== Putative cytochrome P450 138 (cyp138) in Mycobacterium tuberculosis ==

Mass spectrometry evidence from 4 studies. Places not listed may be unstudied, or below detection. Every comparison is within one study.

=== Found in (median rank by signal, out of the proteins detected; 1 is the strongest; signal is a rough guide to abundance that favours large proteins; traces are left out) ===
• cultured cells | rank 1100 of 2500 (3 studies, 980 to 1200)

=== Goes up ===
• DETA/NO (20 h) vs untreated, in Mycobacterium tuberculosis H37Rv cultured in Middlebrook 7H9 broth: 2-fold (n=3)
• acid stress pH 4.5 vs pH 6.5, in cell lysate of Mycobacterium tuberculosis clinical isolate S169 cultures: 2.3-fold (n=3)